Tmx4, Thioredoxin-related transmembrane protein 4 in Rattus norvegicus

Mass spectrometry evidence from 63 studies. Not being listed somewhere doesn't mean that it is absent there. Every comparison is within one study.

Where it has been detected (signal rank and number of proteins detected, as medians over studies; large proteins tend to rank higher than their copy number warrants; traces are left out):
  INS-1E cells  rank 600 of 10000 (1 study)
  spermatids  rank 440 of 4200 (1 study)
  testis  rank 500 of 4400 (2 studies, 490 to 510)
  cultured neuronal cells  rank 610 of 6300 (1 study)
  spermatocytes  rank 520 of 4300 (1 study)
  INS-1 cells  rank 820 of 5000 (1 study)
  cerebellum molecular layer  rank 870 of 5100 (1 study)
  cardiomyocytes  rank 900 of 4000 (3 studies, 540 to 1600)
  PC12 cells  rank 860 of 3600 (1 study)
  medial prefrontal cortex  rank 980 of 4500 (1 study)
  cerebellar white matter  rank 1000 of 4900 (1 study)
  cortical neurons  rank 860 of 3300 (2 studies, 780 to 940)
  atrial cardiomyocytes  rank 1000 of 4400 (1 study)
  brain  rank 1200 of 3600 (4 studies, 1100 to 1600)
  Sertoli cells  rank 1300 of 4400 (1 study)
  R28 cells  rank 1300 of 4200 (1 study)
  lung  rank 1900 of 7600 (2 studies, 1600 to 2100)
  right ventricle  rank 1700 of 5300 (1 study)
  cardiac fibroblasts  rank 1200 of 2800 (1 study)
  right atrium  rank 1700 of 5700 (1 study)
  left ventricle  rank 1700 of 5400 (1 study)
  heart  rank 1600 of 4400 (7 studies, 880 to 2000)
  frontal cortex  rank 1800 of 5800 (2 studies, 1700 to 1900)
  nucleus accumbens  rank 1900 of 5900 (2 studies, 1600 to 2100)
  blood  rank 910 of 1400 (1 study)
  bone marrow mesenchymal stromal cells  rank 2200 of 7300 (1 study)
  heart left ventricle  rank 1500 of 3300 (4 studies, 1200 to 1800)
  spinal dorsal horn  rank 1100 of 1700 (1 study)
  cardiomyocyte-neuron co-culture  rank 1300 of 2500 (1 study)
  left atrium  rank 2000 of 5600 (1 study)
  hippocampus  rank 1900 of 5200 (6 studies, 1300 to 2100)
  kidney tubules  rank 2100 of 5900 (1 study)
  trigeminal ganglion  rank 1900 of 4800 (1 study)
  spinal cord  rank 2300 of 6700 (2 studies, 1800 to 2800)
  primitive heart tube  rank 2500 of 7100 (1 study)
  cerebral cortex  rank 1900 of 3900 (1 study)
  skeletal muscle  rank 1800 of 3400 (1 study)
  glomerulus  rank 2500 of 6200 (1 study)
  neocortex  rank 1900 of 3300 (1 study)
  kidney  rank 2900 of 7300 (3 studies, 2700 to 3400)
  medial amygdala  rank 2400 of 4500 (1 study)
  NR8383 cells  rank 2800 of 6000 (1 study)
  RCS cells  rank 2200 of 3400 (1 study)
  astrocytes  rank 2400 of 3700 (1 study)
  neurointermediate lobe of pituitary  rank 3700 of 7400 (2 studies, 3200 to 4100)

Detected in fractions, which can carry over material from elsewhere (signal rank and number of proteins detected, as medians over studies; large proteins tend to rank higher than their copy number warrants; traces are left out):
  INS-1E cells, membranes  rank 390 of 9300 (1 study)
  L6 myoblasts, membranes  rank 580 of 6200 (1 study)
  brain, synaptic vesicles  rank 510 of 3200 (1 study)
  INS-1E cells, nucleus  rank 1300 of 9300 (1 study)
  frontal cortex, synaptosomes  rank 1500 of 6700 (1 study)

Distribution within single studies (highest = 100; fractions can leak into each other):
  testis 100, skeletal muscle 18, lung 15, kidney 11
  fractions of INS-1E cells: membranes 100, whole 64, nucleus 36, cytoplasm 1

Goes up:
  angiotumoroids of primary rat breast tumor cells co-cultured with adipose-derived microvascular fragments in low-attachment culture vs spheroids of rat adipose-derived microvascular fragments grown in low-attachment culture; angiotumoroid (tumor cells plus microvascular fragments) vs microvascular fragment spheroid: 1.5x (n=4)
  colonic epithelial cells isolated from male Wistar Munich rats; bile acid diet (1% w/w, 10 days) vs control diet: 1.3x (n=5)

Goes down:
  neonatal rat ventricular myocytes in culture; Tbx18 transduction vs GFP transduction: 1.5x (n=5)

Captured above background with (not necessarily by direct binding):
  streptavidin pull-downs of pacSph-labelled sphingolipid-protein complexes from Sgpl1-knockout rat Ins1E cells; UV crosslinking vs no UV, after pacSph labelling: 7.7x (n=4, technical repeats)

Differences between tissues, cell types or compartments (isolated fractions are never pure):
  Rattus norvegicus; brain vs liver: quantified only in brain (n=3)
  Rattus norvegicus; cardiac fibroblasts vs cardiomyocytes: 1.8x lower (n=3)
  Rattus norvegicus INS-1E cells; cytoplasm vs total lysate: 82x lower (n=3)
  Rattus norvegicus INS-1E cells; nucleus vs total lysate: 1.8x lower (n=3)
  Rattus norvegicus; leg muscle vs kidney: 1.8x higher (n=4)
  Rattus norvegicus; testis vs kidney: 9x higher (n=4)